== SRGAP2 (SLIT-ROBO Rho GTPase activating protein 2), Sus scrofa ==

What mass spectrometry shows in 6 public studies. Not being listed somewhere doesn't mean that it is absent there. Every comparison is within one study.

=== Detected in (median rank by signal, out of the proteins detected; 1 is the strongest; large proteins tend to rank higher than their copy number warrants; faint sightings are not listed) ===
- cerebral cortex; rank 1200 of 4600 (1 study)
- caudate nucleus; rank 1500 of 5100 (1 study)
- endometrium; rank 2700 of 5100 (1 study)
- pituitary gland; rank 3100 of 6400 (1 study)
- anterior pituitary cells; rank 3200 of 6400 (1 study)
- lung; rank 3500 of 6100 (1 study)
- pancreatic ductal organoids; rank 4800 of 8300 (1 study)